TGGT1_284620 – Uncharacterized protein in Toxoplasma gondii

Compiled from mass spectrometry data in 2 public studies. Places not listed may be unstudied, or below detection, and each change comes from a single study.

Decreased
- Toxoplasma gondii GT1 tachyzoites purified from infected human foreskin fibroblast cultures | iron depletion (deferoxamine) vs control | 2.3x (n=3)

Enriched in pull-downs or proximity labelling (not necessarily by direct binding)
- streptavidin pull-downs from Toxoplasma gondii RH tachyzoites grown in human fibroblasts | CGP-TurboID biotinylation vs parental strain without TurboID | 7.8x (n=3)
- streptavidin pull-downs from Toxoplasma gondii RH tachyzoites grown in human fibroblasts | FRM1-TurboID biotinylation vs parental strain without TurboID | 12x (n=3)